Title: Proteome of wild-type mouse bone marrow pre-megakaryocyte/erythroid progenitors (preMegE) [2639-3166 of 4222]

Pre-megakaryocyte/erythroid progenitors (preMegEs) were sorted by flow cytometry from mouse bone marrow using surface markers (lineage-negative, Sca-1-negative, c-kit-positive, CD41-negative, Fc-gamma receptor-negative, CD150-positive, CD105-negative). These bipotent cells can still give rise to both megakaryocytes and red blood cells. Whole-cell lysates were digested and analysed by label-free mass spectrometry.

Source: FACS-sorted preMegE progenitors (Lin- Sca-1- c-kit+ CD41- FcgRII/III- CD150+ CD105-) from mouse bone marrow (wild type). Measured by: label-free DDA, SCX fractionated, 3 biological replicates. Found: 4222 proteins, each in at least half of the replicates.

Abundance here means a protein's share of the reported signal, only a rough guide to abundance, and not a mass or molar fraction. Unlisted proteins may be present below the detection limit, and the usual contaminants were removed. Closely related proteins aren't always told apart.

gene_name	amount (ppm)	found_in
Jak1	25	3/3
Smyd5	25	3/3
Chd1l	25	3/3
Fkbp15	25	3/3
Gnl3l	25	3/3
Hsbp1	25	3/3
Vrk2	25	3/3
Igfbp2	25	3/3
Iws1	25	3/3
Helb	25	3/3
Bpnt1	25	3/3
Pwp2	25	3/3
Exoc2	25	3/3
Polr1g	25	3/3
Nat2	25	3/3
Znf592	25	3/3
Nol6	25	3/3
Ntpcr	25	3/3
Tm9sf3	25	3/3
Eri1	25	3/3
Mios	25	3/3
Mccc2	25	3/3
Mrrf	25	3/3
Twf1	25	3/3
Pi4ka	25	3/3
Dbt	25	3/3
Osbpl9	25	3/3
Vwa8	25	3/3
Mbd2	25	3/3
Pals2	25	3/3
Fam50a/Fam50b	25	3/3
Acp1	25	3/3
Ints5	24	3/3
Ndufc2	24	3/3
Bola1	24	3/3
Iscu	24	3/3
Rrp15	24	3/3
Arl2	24	3/3
Sbf1	24	3/3
Nedd1	24	3/3
Nemf	24	3/3
Mtf2	24	3/3
Ptpn18	24	3/3
Sdf2l1	24	3/3
Ppox	24	2/3
Pdcd2	24	3/3
Ppip5k2	24	3/3
Prune1	24	3/3
Gtf3c3	24	3/3
Enoph1	24	3/3
Ccdc93	24	3/3
Pus7l	24	3/3
Toe1	24	3/3
Skap2	24	3/3
Mrpl1	24	3/3
Uqcc2	24	3/3
Sptlc2	24	3/3
Dcp1a	24	3/3
Rad18	24	3/3
Plscr1	24	3/3
Tmem263	24	3/3
Igtp	24	3/3
Dlg1	24	3/3
Ints1	24	3/3
Ivns1abp	24	3/3
Cd84	24	3/3
Pou2f1	24	3/3
Nup85	24	3/3
Dtd1	24	3/3
Pcf11	24	3/3
Mtmr3	24	3/3
Ctsa	24	3/3
Znf865	24	3/3
Palm	24	3/3
Slc25a22	24	2/3
Ppm1b	24	3/3
Cwc22	23	3/3
IntS13	23	3/3
Tbce	23	3/3
Zbtb14	23	3/3
Wrnip1	23	3/3
Ints9	23	3/3
Cd34	23	3/3
Fam162a	23	3/3
Slx9	23	3/3
Lactb2	23	3/3
Pmf1	23	3/3
Nck1	23	3/3
Esf1	23	3/3
Colgalt1	23	3/3
Pias1	23	3/3
Dnajc6	23	3/3
Anapc1	23	3/3
Prrc1	23	3/3
Dimt1	23	3/3
Ndufs7	23	3/3
Atp6v1f	23	3/3
Ric8a	23	3/3
Ddx55	23	3/3
Smpdl3a	23	3/3
Slfn9	23	3/3
Rbm34	23	3/3
Golga5	23	3/3
Mrps7	23	3/3
Vps28	23	3/3
Fli1	23	3/3
Map7	23	3/3
Kri1	23	3/3
Brd2	23	3/3
Aldh4a1	23	3/3
Vma22	23	3/3
Nelfcd	23	3/3
Acot13	23	3/3
Mkln1	23	3/3
Eif4g3	23	3/3
Ppp2r5e	23	3/3
Kmt2d	23	3/3
Myef2	23	3/3
Polr2g	23	3/3
Rsbn1l	23	3/3
Kgd4	23	3/3
Pvalb	23	3/3
Hars2	23	3/3
Acp6	22	3/3
Zmiz1	22	3/3
Exoc4	22	3/3
Mettl13	22	3/3
Arid4a	22	3/3
Pklr	22	3/3
Ndrg3	22	3/3
Rheb	22	3/3
Recql	22	3/3
Rp2	22	3/3
Txnrd2	22	3/3
Xrn1	22	3/3
Srgn	22	3/3
Ppp3cb	22	3/3
Cdk9	22	3/3
Ncaph2	22	3/3
Creld2	22	3/3
Fcho1	22	3/3
Ddx24	22	3/3
Trir	22	3/3
Pc	22	3/3
Fsaf1	22	3/3
Ccnh	22	3/3
Gsk3a	22	3/3
Aplf	22	3/3
Brd7	22	3/3
Zbtb7a	22	3/3
Cdc26	22	3/3
Ubl7	22	3/3
Znf280d	22	3/3
Septin8	22	3/3
Dctn5	22	3/3
Dnajc10	22	3/3
Pigs	22	3/3
Kdm3a	22	3/3
Aldh3a2	22	3/3
Arfgap1	22	3/3
Cpped1	22	3/3
Diablo	22	3/3
Ubqln4	22	3/3
Cd2bp2	22	3/3
Cfap20	22	3/3
Gabpb1	22	3/3
Akt1	22	3/3
Tmem209	22	3/3
Prcc	22	3/3
Wbp2	22	3/3
Svil	22	3/3
Tpm1	22	3/3
Tollip	22	3/3
Nudcd3	22	3/3
Sra1	22	3/3
Phf2	22	3/3
Eif4e2	22	3/3
Pfkm	22	3/3
Arhgap17	22	3/3
Clasp1	22	3/3
Leng8	22	3/3
Sdad1	21	3/3
Sqstm1	21	3/3
Txlng	21	3/3
Wdr70	21	3/3
Wdr26	21	3/3
Dnajc13	21	3/3
Ctnna1	21	3/3
Amdhd2	21	3/3
Ptpn23	21	3/3
Phax	21	3/3
Ndufaf2	21	3/3
Map2k1	21	3/3
Ankmy2	21	3/3
Mrpl16	21	3/3
Sec11a	21	3/3
Hspa2	21	3/3
Swi5	21	3/3
Plgrkt	21	3/3
Dgcr8	21	3/3
Cnpy3	21	3/3
Nelfe	21	3/3
Ctu2	21	3/3
Gng5	21	3/3
Plcl2	21	3/3
Smg6	21	3/3
Fam120c	21	3/3
Trmt10c	21	3/3
Mbd1	21	3/3
Mrpl40	21	3/3
Efl1	21	3/3
Polr2j	21	3/3
Wasf2	21	3/3
Ints6	21	3/3
Ddx54	21	3/3
Cbr4	21	3/3
Micos10	21	3/3
Col6a3	21	2/3
Brap	21	3/3
Lcp2	21	3/3
Pcm1	21	3/3
Cdk13	21	3/3
Gmppa	21	3/3
Noc2l	21	3/3
Chchd2	21	2/3
Pik3cd	21	3/3
Rnf7	21	3/3
Ttc4	20	3/3
Cand2	20	3/3
Siae	20	3/3
Suv39h1	20	3/3
Rps6ka1	20	3/3
Ndufa11	20	3/3
Tut4	20	3/3
Eri3	20	3/3
Mrps18b	20	3/3
Faf2	20	3/3
Sap30	20	2/3
Tnpo2	20	3/3
Kpna1	20	3/3
Mrps17	20	3/3
Polr1b	20	3/3
Gins2	20	2/3
Ube2z	20	3/3
Setd1a	20	3/3
Rnasel	20	3/3
Cr1l	20	3/3
Arl8a	20	3/3
Prkar2a	20	3/3
Ppm1a	20	3/3
Micos13	20	3/3
Arpc1a	20	3/3
Nsd3	20	3/3
Dnmt3a	20	3/3
Phip	20	3/3
Ate1	20	3/3
Rab38	20	3/3
Mrps30	20	3/3
Cnot2	20	3/3
Txn2	20	3/3
Nol11	20	3/3
Upf3b	20	3/3
Ptpn2	20	3/3
Atm	20	3/3
Senp7	20	3/3
Strn3	20	3/3
Ppp2r5a	20	3/3
Mrpl15	20	3/3
Gtf3c2	20	3/3
Pde4d	20	3/3
Wdr73	20	3/3
Selenoh	20	3/3
Tmed9	20	3/3
Rgs18	20	3/3
Thbs4	20	3/3
Iba57	19	3/3
Comtd1	19	3/3
Fgfr1op2	19	3/3
Pik3r4	19	3/3
Abitram	19	3/3
Mrpl49	19	3/3
Nptn	19	3/3
Mycbp2	19	3/3
Armc1	19	3/3
Uap1	19	3/3
Htra2	19	3/3
Cep131	19	3/3
Chchd6	19	3/3
Kif15	19	3/3
Vps33a	19	3/3
Tox4	19	3/3
Mier1	19	3/3
Sec63	19	3/3
Scamp1	19	2/3
Txndc9	19	3/3
Pdhx	19	3/3
Gcc2	19	2/3
Pfkp	19	3/3
Ldb1	19	3/3
Ciao1	19	3/3
Dctd	19	3/3
Nub1	19	3/3
Agps	19	3/3
Polr2l	19	2/3
Lancl1	19	3/3
Pbk	19	3/3
Cog4	19	2/3
Phactr4	19	3/3
Glipr2	19	3/3
Brat1	19	3/3
Yju2	19	3/3
Git1	19	3/3
Mrps27	19	3/3
Ubp1	19	3/3
Ercc4	19	3/3
Spen	19	3/3
Setd3	19	3/3
Foxo3	19	3/3
Ago1	19	3/3
Mrpl21	19	3/3
Ostc	19	3/3
Kifc1	19	3/3
Ncapd3	19	3/3
Mrps15	19	3/3
Hmga1	19	2/3
Mnat1	19	3/3
Poldip2	19	3/3
Ndufb5	19	3/3
Lnpep	19	3/3
Nrbp1	19	3/3
Nup188	19	3/3
Brk1	19	3/3
Napg	19	3/3
Lman2	19	2/3
Abcb7	19	3/3
Clp1	19	3/3
Prrc2b	19	3/3
Kdsr	19	3/3
Tbl2	19	3/3
Setd7	19	3/3
Kti12	19	3/3
Naf1	19	3/3
Acsl3	19	3/3
Pon3	19	3/3
Abcf3	18	3/3
Hypk	18	3/3
Smyd3	18	3/3
Arrb2	18	3/3
Lsg1	18	3/3
Ciao2b	18	3/3
Lrch3	18	3/3
Alkbh5	18	3/3
Cops7b	18	3/3
Ppp4r1	18	3/3
Hectd3	18	3/3
Gins4	18	3/3
Vps16	18	3/3
Slmap	18	3/3
Acsl4	18	3/3
Ap1s1	18	3/3
Hagh	18	3/3
Mgmt	18	3/3
Mob2	18	3/3
Usp11	18	3/3
Trim24	18	3/3
Ncor2	18	3/3
Stx4	18	3/3
Q8VE95	18	3/3
Gaa	18	3/3
Ints8	18	3/3
Pgam5	18	3/3
Cbl	18	3/3
Pex19	18	3/3
Gclc	18	3/3
Gfpt1	18	3/3
Rin3	18	3/3
Ncbp2	18	3/3
Wdr55	18	3/3
Rhot1	18	3/3
Fcf1	18	3/3
Nr2c2	18	3/3
Mrps31	18	3/3
Msh3	18	3/3
Pelo	18	3/3
Rabgap1l	18	3/3
Ptges2	18	3/3
Scyl1	18	3/3
Rab3gap1	18	3/3
Tprkb	18	3/3
Selenoo	18	3/3
Cks2	18	2/3
Tomm6	18	2/3
Znf24	18	3/3
Hsdl1	18	3/3
Sun1	18	3/3
Parg	18	3/3
Babam1	18	3/3
Mrpl23	18	3/3
Deptor	18	3/3
Dennd4c	18	3/3
Dpp9	18	3/3
Bag2	18	3/3
Tspan14	17	2/3
Tsc22d4	17	3/3
Leo1	17	3/3
Nme4	17	3/3
Ddx31	17	3/3
Strn4	17	3/3
Ap3m1	17	3/3
Chmp3	17	2/3
Cdk2ap1	17	3/3
Tex30	17	3/3
Chtf18	17	3/3
Pcbp3	17	3/3
Znf385a	17	3/3
Tpd52	17	3/3
Fahd1	17	3/3
Tfap4	17	3/3
Rabgef1	17	3/3
Crip2	17	3/3
Q3TQI7	17	3/3
Exosc4	17	3/3
Zmpste24	17	3/3
Parp2	17	3/3
Ccdc124	17	3/3
Rprd1a	17	3/3
Asns	17	3/3
Tnrc6b	17	3/3
Golga2	17	3/3
Tex10	17	3/3
Dhodh	17	3/3
Rps6kb2	17	3/3
Dnajc24	17	3/3
Grk6	17	3/3
Q80X32	17	3/3
Sap130	17	3/3
Tbc1d13	17	3/3
Pecr	17	3/3
Serpinb6	17	3/3
Lmo2	17	2/3
Ctsl	17	3/3
Dpm1	17	3/3
Prkca	17	3/3
Ints10	17	3/3
Tnpo3	17	3/3
Vps45	17	3/3
Polr1d	17	2/3
Usp8	17	3/3
Stx12	17	3/3
Nudt2	17	3/3
Kif20b	17	2/3
Mrpl43	16	3/3
Snrpb2	16	3/3
Tpx2	16	3/3
Rbl1	16	3/3
Med19	16	3/3
Vps39	16	3/3
Pip4k2a	16	3/3
Isca2	16	3/3
Mrpl27	16	3/3
Usp25	16	3/3
Ugp2	16	3/3
Mrpl37	16	3/3
Parp9	16	3/3
Fxr2	16	3/3
Appl1	16	3/3
Mrpl10	16	3/3
Gga1	16	3/3
Gga2	16	3/3
Znf148	16	3/3
Vps11	16	3/3
Commd9	16	3/3
Tmed7	16	2/3
Mrps25	16	3/3
Trim16	16	3/3
Utp25	16	3/3
Arpc5l	16	3/3
Ccs	16	3/3
Znhit6	16	3/3
Arl6ip5	16	3/3
Asah1	16	3/3
Stag1	16	3/3
Tgs1	16	3/3
Paip1	16	3/3
Tpm2	16	3/3
Map2k4	16	3/3
Cnpy4	16	3/3
Unc45a	16	3/3
Rpf1	16	3/3
Cgas	16	3/3
Nkrf	16	3/3
Ccnt1	16	3/3
Oxr1	16	3/3
Sugp1	16	3/3
Acbd3	16	3/3
Nbn	16	3/3
Nceh1	16	3/3
Uba5	16	3/3
Cops7a	16	3/3
Atp6v0d1	16	3/3
Arhgap15	16	3/3
Qtrt2	16	3/3
Man2b2	16	3/3
Exoc3	16	3/3
Golga7	16	3/3
Rgs10	16	3/3
Mical1	16	3/3
Supv3l1	16	3/3
Uri1	16	3/3
Preb	16	3/3
Ipo11	16	3/3
Ptpra	16	3/3
Rasa3	16	3/3
Shank3	16	3/3
Senp3	16	3/3
Brd1	16	3/3
Mcm3ap	16	3/3
Kif2c	15	3/3
Aven	15	3/3
Alg2	15	3/3
Cnot7	15	3/3
Ppp1r10	15	3/3
Atxn7l3b	15	2/3
Tdp2	15	3/3
Znf143	15	3/3
Dlgap4	15	3/3
Pom121	15	3/3
Mtor	15	3/3